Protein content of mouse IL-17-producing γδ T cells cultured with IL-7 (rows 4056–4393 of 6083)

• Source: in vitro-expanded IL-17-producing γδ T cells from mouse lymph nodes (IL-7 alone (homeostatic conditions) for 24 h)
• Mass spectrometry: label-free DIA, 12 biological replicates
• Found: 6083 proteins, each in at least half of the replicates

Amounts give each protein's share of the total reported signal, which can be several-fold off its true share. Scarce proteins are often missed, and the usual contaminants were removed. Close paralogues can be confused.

gene_name	accession	description	abundance (ppm)	found_in
Rcl1	Q9JJT0	RNA 3'-terminal phosphate cyclase-like protein	23	12/12
Sccpdh	Q8R127	Saccharopine dehydrogenase-like oxidoreductase	23	12/12
Polr2g	P62488	DNA-directed RNA polymerase II subunit RPB7	23	12/12
Tanc1	Q0VGY8	Protein TANC1	23	12/12
Crtc3	Q91X84	CREB-regulated transcription coactivator 3	23	12/12
Sike1	Q9CPR7	Suppressor of IKBKE 1	23	12/12
Selenoo	Q9DBC0	Protein adenylyltransferase SelO, mitochondrial	23	12/12
Utp4	Q8R2N2	U3 small nucleolar RNA-associated protein 4 homolog	23	12/12
Tatdn1	Q6P8M1	Deoxyribonuclease TATDN1	23	12/12
Pars2	Q8CFI5	Probable proline--tRNA ligase, mitochondrial	23	12/12
Arhgap31	A6X8Z5	Rho GTPase-activating protein 31	23	12/12
Naa16	Q9DBB4	N-alpha-acetyltransferase 16, NatA auxiliary subunit	23	12/12
Gcdh	Q60759	Glutaryl-CoA dehydrogenase, mitochondrial	22	12/12
Suds3	Q8BR65	Sin3 histone deacetylase corepressor complex component SDS3	22	12/12
Cnot8	Q9D8X5	CCR4-NOT transcription complex subunit 8	22	12/12
Flad1	Q8R123	FAD synthase	22	12/12
Pdlim7	Q3TJD7	PDZ and LIM domain protein 7	22	12/12
Edem3	Q2HXL6	ER degradation-enhancing alpha-mannosidase-like protein 3	22	12/12
Lgals9	O08573	Galectin-9	22	12/12
Ip6k1	Q6PD10	Inositol hexakisphosphate kinase 1	22	12/12
Ddx20	Q9JJY4	Probable ATP-dependent RNA helicase DDX20	22	12/12
Camkk2	Q8C078	Calcium/calmodulin-dependent protein kinase kinase 2	22	12/12
Rex1bd	Q9CYZ6	Required for excision 1-B domain-containing protein	22	12/12
Mrps24	Q9CQV5	Small ribosomal subunit protein uS3m	22	12/12
Vps37c	Q8R105	Vacuolar protein sorting-associated protein 37C	22	12/12
Rictor	Q6QI06	Rapamycin-insensitive companion of mTOR	22	12/12
Slc35b2	Q91ZN5	Adenosine 3'-phospho 5'-phosphosulfate transporter 1	22	12/12
Atg4b	Q8BGE6	Cysteine protease ATG4B	22	12/12
Igf2bp2	Q5SF07	Insulin-like growth factor 2 mRNA-binding protein 2	22	12/12
Supt7l	Q9CZV5	STAGA complex 65 subunit gamma	22	12/12
Stxbp3	Q60770	Syntaxin-binding protein 3	22	12/12
Ccdc12	Q8R344	Coiled-coil domain-containing protein 12	22	12/12
Mphosph10	Q810V0	U3 small nucleolar ribonucleoprotein protein MPP10	22	12/12
Mitd1	Q8VDV8	MIT domain-containing protein 1	22	12/12
Bet1l	O35153	BET1-like protein	22	12/12
Rptor	Q8K4Q0	Regulatory-associated protein of mTOR	22	12/12
Osbpl9	A2A8Z1	Oxysterol-binding protein-related protein 9	22	12/12
Mrgbp	Q9DAT2	MRG/MORF4L-binding protein	22	12/12
Alg1	Q921Q3	Chitobiosyldiphosphodolichol beta-mannosyltransferase	22	12/12
Mrps18b	Q99N84	Small ribosomal subunit protein mS40	22	12/12
Mrpl20	Q9CQL4	Large ribosomal subunit protein bL20m	22	12/12
Commd6	Q3V4B5	COMM domain-containing protein 6	22	12/12
Comtd1	Q8BIG7	Catechol O-methyltransferase domain-containing protein 1	22	12/12
Marchf5	Q3KNM2	E3 ubiquitin-protein ligase MARCHF5	22	12/12
Prpf18	Q8BM39	Pre-mRNA-splicing factor 18	22	12/12
Cenpi	Q8K1K4	Centromere protein I	22	12/12
Relch	Q148V7	RAB11-binding protein RELCH	22	12/12
Stx8	O88983	Syntaxin-8	22	12/12
Man1a2	P39098	Mannosyl-oligosaccharide 1,2-alpha-mannosidase IB	22	12/12
Vti1a	O89116	Vesicle transport through interaction with t-SNAREs homolog 1A	22	12/12
Amfr	Q9R049	E3 ubiquitin-protein ligase AMFR	22	12/12
Mef2d	Q63943	Myocyte-specific enhancer factor 2D	22	12/12
Golga5	Q9QYE6	Golgin subfamily A member 5	22	12/12
Cep250	Q60952	Centrosome-associated protein CEP250	22	12/12
Znf281	Q99LI5	Zinc finger protein 281	22	12/12
Polr3c	Q9D483	DNA-directed RNA polymerase III subunit RPC3	22	12/12
Cacul1	Q8R0X2	CDK2-associated and cullin domain-containing protein 1	22	12/12
Dnajc19	Q9CQV7	Mitochondrial import inner membrane translocase subunit TIM14	22	12/12
Cdk9	Q99J95	Cyclin-dependent kinase 9	22	12/12
Prkdc	P97313	DNA-dependent protein kinase catalytic subunit	22	12/12
Vps11	Q91W86	Vacuolar protein sorting-associated protein 11 homolog	22	12/12
Melk	Q61846	Maternal embryonic leucine zipper kinase	22	12/12
Prkar2b	P31324	cAMP-dependent protein kinase type II-beta regulatory subunit	22	12/12
Cntrl	A2AL36	Centriolin	22	12/12
Furin	P23188	Furin	22	12/12
Msl3	Q9WVG9	MSL complex subunit 3	22	11/12
Vipas39	Q8BGQ1	Spermatogenesis-defective protein 39 homolog	22	12/12
Mrps2	Q924T2	Small ribosomal subunit protein uS2m	22	12/12
Dop1b	Q3UHQ6	Protein DOP1B	22	12/12
Jak1	P52332	Tyrosine-protein kinase JAK1	22	12/12
Patz1	Q5NBY9	POZ (BTB) and AT hook-containing zinc finger 1	22	12/12
Nedd9	O35177	Enhancer of filamentation 1	22	12/12
Spast	Q9QYY8	Spastin	22	12/12
Cers6	Q8C172	Ceramide synthase 6	22	12/12
Tjap1	Q9DCD5	Tight junction-associated protein 1	22	10/12
Havcr2	Q8VIM0	Hepatitis A virus cellular receptor 2 homolog	22	9/12
Klf13	Q9JJZ6	Krueppel-like factor 13	22	12/12
Mea1	Q64327	Male-enhanced antigen 1	22	12/12
Atad5	Q4QY64	ATPase family AAA domain-containing protein 5	22	12/12
Stard3nl	Q9DCI3	STARD3 N-terminal-like protein	22	12/12
Rfx1	P48377	MHC class II regulatory factor RFX1	22	12/12
Gstm5	P48774	Glutathione S-transferase Mu 5	22	12/12
Prmt3	Q922H1	Protein arginine N-methyltransferase 3	22	12/12
Akap10	O88845	A-kinase anchor protein 10, mitochondrial	22	12/12
Ddx31	Q6NZQ2	ATP-dependent DNA helicase DDX31	22	12/12
Mrpl2	Q9D773	Large ribosomal subunit protein uL2m	22	12/12
Necap1	Q9CR95	Adaptin ear-binding coat-associated protein 1	22	12/12
Hsdl2	Q2TPA8	Hydroxysteroid dehydrogenase-like protein 2	22	12/12
Akap1	O08715	A-kinase anchor protein 1, mitochondrial	22	12/12
Fry	E9Q8I9	Protein furry homolog	22	12/12
Csnk1d	Q9DC28	Casein kinase I isoform delta	22	12/12
Czib	Q8BHG2	CXXC motif containing zinc binding protein	22	12/12
Fcf1	Q9CTH6	rRNA-processing protein FCF1 homolog	22	12/12
Lpcat4	Q6NVG1	Lysophospholipid acyltransferase LPCAT4	22	12/12
Strn3	Q9ERG2	Striatin-3	22	12/12
Trappc9	Q3U0M1	Trafficking protein particle complex subunit 9	22	12/12
Pxn	Q8VI36	Paxillin	22	12/12
Traf3ip3	Q8C0G2	TRAF3-interacting JNK-activating modulator	22	12/12
Rfk	Q8CFV9	Riboflavin kinase	22	12/12
Taf8	Q9EQH4	Transcription initiation factor TFIID subunit 8	21	11/12
Mlst8	Q9DCJ1	Target of rapamycin complex subunit LST8	21	12/12
Snip1	Q8BIZ6	Smad nuclear-interacting protein 1	21	12/12
Mtmr3	Q8K296	Phosphatidylinositol-3,5-bisphosphate 3-phosphatase MTMR3	21	12/12
Nab2	Q61127	NGFI-A-binding protein 2	21	12/12
Prkca	P20444	Protein kinase C alpha type	21	12/12
Tor1b	Q9ER41	Torsin-1B	21	12/12
Tpst2	O88856	Protein-tyrosine sulfotransferase 2	21	12/12
Mettl26	Q9DCS2	Methyltransferase-like 26	21	12/12
Gcsh	Q91WK5	Glycine cleavage system H protein, mitochondrial	21	12/12
Tbl1x	Q9QXE7	F-box-like/WD repeat-containing protein TBL1X	21	12/12
Vps53	Q8CCB4	Vacuolar protein sorting-associated protein 53 homolog	21	12/12
Pdk2	Q9JK42	[Pyruvate dehydrogenase (acetyl-transferring)] kinase isozyme 2, mitochondrial	21	12/12
Slc25a40	Q8BGP6	Mitochondrial glutathione transporter SLC25A40	21	12/12
Med15	Q924H2	Mediator of RNA polymerase II transcription subunit 15	21	12/12
Cul4b	A2A432	Cullin-4B	21	12/12
Tdp2	Q9JJX7	Tyrosyl-DNA phosphodiesterase 2	21	12/12
Sec14l1	A8Y5H7	SEC14-like protein 1	21	12/12
Sgf29	Q9DA08	SAGA-associated factor 29	21	12/12
Bcap29	Q61334	B-cell receptor-associated protein 29	21	12/12
Tor2a	Q8R1J9	Torsin-2A	21	12/12
Tmf1	B9EKI3	TATA element modulatory factor	21	12/12
Rabggtb	P53612	Geranylgeranyl transferase type-2 subunit beta	21	12/12
Ccnd2	P30280	G1/S-specific cyclin-D2	21	12/12
Mau2	Q9D2X5	MAU2 chromatid cohesion factor homolog	21	12/12
Serinc1	Q9QZI8	Serine incorporator 1	21	12/12
Eya3	P97480	Protein phosphatase EYA3	21	12/12
Phpt1	Q9DAK9	14 kDa phosphohistidine phosphatase	21	12/12
Cdkn1b	P46414	Cyclin-dependent kinase inhibitor 1B	21	12/12
Tnrc6a	Q3UHK8	Trinucleotide repeat-containing gene 6A protein	21	12/12
Rdh12	Q8BYK4	Retinol dehydrogenase 12	21	12/12
Osbpl11	Q8CI95	Oxysterol-binding protein-related protein 11	21	12/12
Chsy1	Q6ZQ11	Chondroitin sulfate synthase 1	21	12/12
Ptges2	Q8BWM0	Prostaglandin E synthase 2	21	12/12
Vwa8	Q8CC88	von Willebrand factor A domain-containing protein 8	21	12/12
Rsl24d1	Q99L28	Probable ribosome biogenesis protein RLP24	21	12/12
Dpp7	Q9ET22	Dipeptidyl peptidase 2	21	12/12
Spryd4	Q91WK1	SPRY domain-containing protein 4	21	12/12
Nsmce1	Q9D720	Non-structural maintenance of chromosomes element 1 homolog	21	12/12
Epn1	Q80VP1	Epsin-1	21	12/12
Prdm10	Q3UTQ7	PR domain zinc finger protein 10	21	12/12
Zfand6	Q9DCH6	AN1-type zinc finger protein 6	21	12/12
Fn3krp	Q8K274	Ketosamine-3-kinase	21	12/12
Mtmr9	Q9Z2D0	Myotubularin-related protein 9	21	12/12
Mcfd2	Q8K5B2	Multiple coagulation factor deficiency protein 2 homolog	21	12/12
Nol12	Q8BG17	Nucleolar protein 12	21	12/12
Gramd4	Q8CB44	GRAM domain-containing protein 4	21	12/12
Rce1	P57791	CAAX prenyl protease 2	21	12/12
Kdm4c	Q8VCD7	Lysine-specific demethylase 4C	21	12/12
Cdk7	Q03147	Cyclin-dependent kinase 7	21	12/12
Txnl4a	P83877	Thioredoxin-like protein 4A	21	12/12
Abraxas1	Q8BPZ8	BRCA1-A complex subunit Abraxas 1	21	12/12
Ncoa3	O09000	Nuclear receptor coactivator 3	21	12/12
Rrad	O88667	GTP-binding protein RAD	21	12/12
Clk3	O35492	Dual specificity protein kinase CLK3	21	12/12
Haus1	Q8BHX1	HAUS augmin-like complex subunit 1	21	12/12
Fam136a	Q9CR98	Protein FAM136A	21	12/12
Pank2	Q7M753	Pantothenate kinase 2, mitochondrial	21	12/12
Dpp8	Q80YA7	Dipeptidyl peptidase 8	21	12/12
Reps1	O54916	RalBP1-associated Eps domain-containing protein 1	21	12/12
Znf346	Q9R0B7	Zinc finger protein 346	21	12/12
Fxn	O35943	Frataxin, mitochondrial	21	12/12
Ssbp3	Q9D032	Single-stranded DNA-binding protein 3	21	12/12
Wipi2	Q80W47	WD repeat domain phosphoinositide-interacting protein 2	21	12/12
Ddx55	Q6ZPL9	ATP-dependent RNA helicase DDX55	21	12/12
Rsbn1	Q80T69	Lysine-specific demethylase 9	21	12/12
Ppan	Q91YU8	Suppressor of SWI4 1 homolog	21	12/12
Adar	Q99MU3	Double-stranded RNA-specific adenosine deaminase	21	12/12
Gde1	Q9JL56	Glycerophosphodiester phosphodiesterase 1	21	12/12
Haus3	Q8QZX2	HAUS augmin-like complex subunit 3	21	12/12
Ndufaf1	Q9CWX2	Complex I intermediate-associated protein 30, mitochondrial	21	12/12
Shoc2	O88520	Leucine-rich repeat protein SHOC-2	21	12/12
Polb	Q8K409	DNA polymerase beta	21	12/12
Chuk	Q60680	Inhibitor of nuclear factor kappa-B kinase subunit alpha	21	12/12
Rit1	P70426	GTP-binding protein Rit1	21	12/12
Ramac	Q9CQY2	RNA guanine-N7 methyltransferase activating subunit	21	12/12
Pimreg	Q8BFY7	Protein PIMREG	21	12/12
Kif3b	Q61771	Kinesin-like protein KIF3B	21	12/12
Mrps27	Q8BK72	Small ribosomal subunit protein mS27	21	12/12
Ly6g5b	Q8K1T4	Lymphocyte antigen 6 complex locus protein G5b	21	12/12
Gdap2	Q9DBL2	Ganglioside-induced differentiation-associated protein 2	21	12/12
Ehhadh	Q9DBM2	Peroxisomal bifunctional enzyme	21	12/12
Tprn	A2AI08	Taperin	21	12/12
Vrk2	Q8BN21	Serine/threonine-protein kinase VRK2	21	12/12
Ate1	Q9Z2A5	Arginyl-tRNA--protein transferase 1	21	12/12
Pten	O08586	Phosphatidylinositol 3,4,5-trisphosphate 3-phosphatase and dual-specificity protein phosphatase PTEN	21	12/12
Gtf3c5	Q8R2T8	General transcription factor 3C polypeptide 5	21	12/12
Smn1	P97801	Survival motor neuron protein	21	12/12
Mrpl50	Q8VDT9	Large ribosomal subunit protein mL50	21	12/12
Znf326	O88291	DBIRD complex subunit ZNF326	21	12/12
Epdr1	Q99M71	Mammalian ependymin-related protein 1	21	12/12
Eapp	Q5BU09	E2F-associated phosphoprotein	21	12/12
Arhgap11a	Q80Y19	Rho GTPase-activating protein 11A	21	12/12
Ercc4	Q9QZD4	DNA repair endonuclease XPF	20	12/12
Mkln1	O89050	Muskelin	20	12/12
Spata13	Q5DU57	Spermatogenesis-associated protein 13	20	12/12
Ddx10	Q80Y44	Probable ATP-dependent RNA helicase DDX10	20	12/12
Pi4kb	Q8BKC8	Phosphatidylinositol 4-kinase beta	20	12/12
Ermn	Q5EBJ4	Ermin	20	12/12
Med14	A2ABV5	Mediator of RNA polymerase II transcription subunit 14	20	12/12
Med16	Q6PGF3	Mediator of RNA polymerase II transcription subunit 16	20	12/12
Abhd17b	Q7M759	Alpha/beta hydrolase domain-containing protein 17B	20	12/12
Relb	Q04863	Transcription factor RelB	20	12/12
Slc25a17	O70579	Peroxisomal membrane protein PMP34	20	12/12
Acss1	Q99NB1	Acetyl-coenzyme A synthetase 2-like, mitochondrial	20	12/12
Cdk17	Q8K0D0	Cyclin-dependent kinase 17	20	12/12
Rexo4	Q6PAQ4	RNA exonuclease 4	20	12/12
Katnb1	Q8BG40	Katanin p80 WD40 repeat-containing subunit B1	20	12/12
Lmf1	Q3U3R4	Lipase maturation factor 1	20	12/12
Pdpr	Q7TSQ8	Pyruvate dehydrogenase phosphatase regulatory subunit, mitochondrial	20	12/12
Gpat4	Q8K2C8	Glycerol-3-phosphate acyltransferase 4	20	12/12
Slc12a9	Q99MR3	Solute carrier family 12 member 9	20	12/12
Bud23	Q9CY21	18S rRNA (guanine-N(7))-methyltransferase	20	12/12
F13b	Q07968	Coagulation factor XIII B chain	20	12/12
Srbd1	Q497V5	S1 RNA-binding domain-containing protein 1	20	12/12
Ero1b	Q8R2E9	ERO1-like protein beta	20	12/12
Asf1a	Q9CQE6	Histone chaperone ASF1A	20	12/12
Wdr91	Q7TMQ7	WD repeat-containing protein 91	20	12/12
Gpsm1	Q6IR34	G-protein-signaling modulator 1	20	12/12
Phf14	Q9D4H9	PHD finger protein 14	20	12/12
Arl14ep	Q8BIX3	ARL14 effector protein	20	12/12
Ube2o	Q6ZPJ3	(E3-independent) E2 ubiquitin-conjugating enzyme UBE2O	20	12/12
Myo6	Q64331	Unconventional myosin-VI	20	12/12
Itprip	Q3TNL8	Inositol 1,4,5-trisphosphate receptor-interacting protein	20	12/12
Ncaph2	Q8BSP2	Condensin-2 complex subunit H2	20	12/12
Kif3a	P28741	Kinesin-like protein KIF3A	20	12/12
Ctu2	Q3U308	Cytoplasmic tRNA 2-thiolation protein 2	20	12/12
Rbm19	Q8R3C6	Probable RNA-binding protein 19	20	12/12
Ern1	Q9EQY0	Serine/threonine-protein kinase/endoribonuclease IRE1	20	12/12
Vps37b	Q8R0J7	Vacuolar protein sorting-associated protein 37B	20	12/12
Fuca2	Q99KR8	Plasma alpha-L-fucosidase	20	12/12
Kdm3a	Q6PCM1	Lysine-specific demethylase 3A	20	12/12
Ezh1	P70351	Histone-lysine N-methyltransferase EZH1	20	12/12
Ahcyl1	Q80SW1	S-adenosylhomocysteine hydrolase-like protein 1	20	12/12
Med18	Q9CZ82	Mediator of RNA polymerase II transcription subunit 18	20	11/12
Elf2	Q9JHC9	ETS-related transcription factor Elf-2	20	12/12
Mark3	Q03141	MAP/microtubule affinity-regulating kinase 3	20	12/12
Inpp4b	Q6P1Y8	Type II inositol 3,4-bisphosphate 4-phosphatase	20	12/12
Pdcd1	Q02242	Programmed cell death protein 1	20	12/12
Gnl2	Q99LH1	Nucleolar GTP-binding protein 2	20	12/12
Alg3	Q8K2A8	Dol-P-Man:Man(5)GlcNAc(2)-PP-Dol alpha-1,3-mannosyltransferase	20	12/12
Cript	O70333	Cysteine-rich PDZ-binding protein	20	12/12
Timmdc1	Q8BUY5	Complex I assembly factor TIMMDC1, mitochondrial	20	12/12
Rab39b	Q8BHC1	Ras-related protein Rab-39B	20	9/12
Trim32	Q8CH72	E3 ubiquitin-protein ligase TRIM32	20	12/12
Rad9a	Q9Z0F6	Cell cycle checkpoint control protein RAD9A	20	12/12
Uevld	Q3U1V6	Ubiquitin-conjugating enzyme E2 variant 3	20	12/12
Ubl3	Q9Z2M6	Ubiquitin-like protein 3	20	12/12
Senp3	Q9EP97	Sentrin-specific protease 3	20	12/12
Kansl1	Q80TG1	KAT8 regulatory NSL complex subunit 1	20	12/12
Sgms1	Q8VCQ6	Phosphatidylcholine:ceramide cholinephosphotransferase 1	20	12/12
Gfm2	Q8R2Q4	Ribosome-releasing factor 2, mitochondrial	20	12/12
Tyk2	Q9R117	Non-receptor tyrosine-protein kinase TYK2	20	12/12
Elf4	Q9Z2U4	ETS-related transcription factor Elf-4	20	12/12
Lrrc57	Q9D1G5	Leucine-rich repeat-containing protein 57	20	12/12
Ankmy2	Q3TPE9	Ankyrin repeat and MYND domain-containing protein 2	20	12/12
Btbd9	Q8C726	BTB/POZ domain-containing protein 9	20	12/12
Tbce	Q8CIV8	Tubulin-specific chaperone E	20	12/12
Tgfbr2	Q62312	TGF-beta receptor type-2	20	12/12
Hdac6	Q9Z2V5	Protein deacetylase HDAC6	20	12/12
Smarcad1	Q04692	SWI/SNF-related matrix-associated actin-dependent regulator of chromatin subfamily A containing DEAD/H box 1	20	12/12
Wdr46	Q9Z0H1	WD repeat-containing protein 46	20	12/12
Sde2	Q8K1J5	Splicing regulator SDE2	20	12/12
Ring1	O35730	E3 ubiquitin-protein ligase RING1	20	12/12
Gne	Q91WG8	Bifunctional UDP-N-acetylglucosamine 2-epimerase/N-acetylmannosamine kinase	20	12/12
Lclat1	Q3UN02	Lysocardiolipin acyltransferase 1	20	12/12
Rcn1	Q05186	Reticulocalbin-1	20	12/12
Tgs1	Q923W1	Trimethylguanosine synthase	20	12/12
B4galt5	Q9JMK0	Beta-1,4-galactosyltransferase 5	20	12/12
Ppm1h	Q3UYC0	Protein phosphatase 1H	20	12/12
Otud6b	Q8K2H2	Deubiquitinase OTUD6B	20	12/12
Pals2	Q9JLB0	Protein PALS2	20	12/12
Ccnl1	Q52KE7	Cyclin-L1	20	12/12
Kif1c	O35071	Kinesin-like protein KIF1C	20	12/12
Mrps17	Q9CQE3	Small ribosomal subunit protein uS17m	20	12/12
Alg9	Q8VDI9	Alpha-1,2-mannosyltransferase ALG9	20	12/12
Triobp	Q99KW3	TRIO and F-actin-binding protein	20	12/12
Ttc5	Q99LG4	Tetratricopeptide repeat protein 5	19	12/12
Gmeb1	Q9JL60	Glucocorticoid modulatory element-binding protein 1	19	12/12
Rad51	Q08297	DNA repair protein RAD51 homolog 1	19	12/12
Nol11	Q8BJW5	Nucleolar protein 11	19	12/12
Dnttip2	Q8R2M2	Deoxynucleotidyltransferase terminal-interacting protein 2	19	12/12
Dcun1d5	Q9CXV9	DCN1-like protein 5	19	12/12
Tmem120a	Q8C1E7	Transmembrane protein 120A	19	12/12
Celsr3	Q91ZI0	Cadherin EGF LAG seven-pass G-type receptor 3	19	12/12
Catsperg2	C6KI89	Cation channel sperm-associated auxiliary subunit gamma 2	19	12/12
Fundc1	Q9DB70	FUN14 domain-containing protein 1	19	12/12
Sfswap	Q3USH5	Splicing factor, suppressor of white-apricot homolog	19	12/12
Kif1b	Q60575	Kinesin-like protein KIF1B	19	12/12
Zmym4	A2A791	Zinc finger MYM-type protein 4	19	12/12
Coq8b	Q566J8	Atypical kinase COQ8B, mitochondrial	19	12/12
Gramd1b	Q80TI0	Protein Aster-B	19	12/12
Paip2	Q9D6V8	Polyadenylate-binding protein-interacting protein 2	19	12/12
Chek2	Q9Z265	Serine/threonine-protein kinase Chk2	19	12/12
Map3k4	O08648	Mitogen-activated protein kinase kinase kinase 4	19	12/12
Cst3	P21460	Cystatin-C	19	12/12
Spc24	Q9D083	Kinetochore protein Spc24	19	12/12
Dph5	Q9CWQ0	Diphthine methyl ester synthase	19	12/12
Piezo2	Q8CD54	Piezo-type mechanosensitive ion channel component 2	19	12/12
Lsm1	Q8VC85	U6 snRNA-associated Sm-like protein LSm1	19	12/12
Tstd3	Q9D0B5	Thiosulfate sulfurtransferase/rhodanese-like domain-containing protein 3	19	12/12
Oxa1l	Q8BGA9	Mitochondrial inner membrane protein OXA1L	19	12/12
Gins2	Q9D600	DNA replication complex GINS protein PSF2	19	12/12
Sirt5	Q8K2C6	NAD-dependent protein deacylase sirtuin-5, mitochondrial	19	10/12
Rassf1	Q99MK9	Ras association domain-containing protein 1	19	12/12
Diaph2	O70566	Protein diaphanous homolog 2	19	12/12
Dnajc17	Q91WT4	DnaJ homolog subfamily C member 17	19	12/12
Cog3	Q8CI04	Conserved oligomeric Golgi complex subunit 3	19	12/12
Uqcc1	Q9CWU6	Ubiquinol-cytochrome c reductase complex assembly factor 1	19	12/12
Sorl1	O88307	Sortilin-related receptor	19	12/12
Azi2	Q9QYP6	5-azacytidine-induced protein 2	19	12/12
Stam2	O88811	Signal transducing adapter molecule 2	19	12/12
Commd1	Q8K4M5	COMM domain-containing protein 1	19	12/12
Pask	Q8CEE6	PAS domain-containing serine/threonine-protein kinase	19	12/12
Pgghg	Q8BP56	Protein-glucosylgalactosylhydroxylysine glucosidase	19	12/12
Ntmt1	Q8R2U4	N-terminal Xaa-Pro-Lys N-methyltransferase 1	19	12/12
Edem1	Q925U4	ER degradation-enhancing alpha-mannosidase-like protein 1	19	11/12
Rpl22l1	Q9D7S7	Ribosomal protein eL22-like 1	19	12/12
Tssc4	Q9JHE7	U5 small nuclear ribonucleoprotein TSSC4	19	12/12
Epm2aip1	Q8VEH5	EPM2A-interacting protein 1	19	12/12
Chd1	P40201	Chromodomain-helicase-DNA-binding protein 1	19	12/12
Ttf2	Q5NC05	Transcription termination factor 2	19	12/12
Snx15	Q91WE1	Sorting nexin-15	19	12/12
Mrpl41	Q9CQN7	Large ribosomal subunit protein mL41	19	12/12
Polr2j	O08740	DNA-directed RNA polymerase II subunit RPB11	19	12/12
Jmjd6	Q9ERI5	Bifunctional arginine demethylase and lysyl-hydroxylase JMJD6	19	12/12
Pc	Q05920	Pyruvate carboxylase, mitochondrial	19	12/12
Clpb	Q60649	Mitochondrial disaggregase	19	12/12
Paxip1	Q6NZQ4	PAX-interacting protein 1	19	12/12
Isoc2b	Q9DCC7	Isochorismatase domain-containing protein 2B	19	12/12
Aurka	P97477	Aurora kinase A	19	12/12
Pan3	Q640Q5	PAN2-PAN3 deadenylation complex subunit Pan3	19	12/12
Nudt9	Q8BVU5	ADP-ribose pyrophosphatase, mitochondrial	19	12/12
Ndc80	Q9D0F1	Kinetochore protein NDC80 homolog	19	12/12
Nek6	Q9ES70	Serine/threonine-protein kinase Nek6	19	12/12
Use1	Q9CQ56	Vesicle transport protein USE1	19	12/12
Plod2	Q9R0B9	Procollagen-lysine,2-oxoglutarate 5-dioxygenase 2	19	12/12
Cbr4	Q91VT4	3-oxoacyl-[acyl-carrier-protein] reductase	19	12/12
Dlgap4	B1AZP2	Disks large-associated protein 4	19	12/12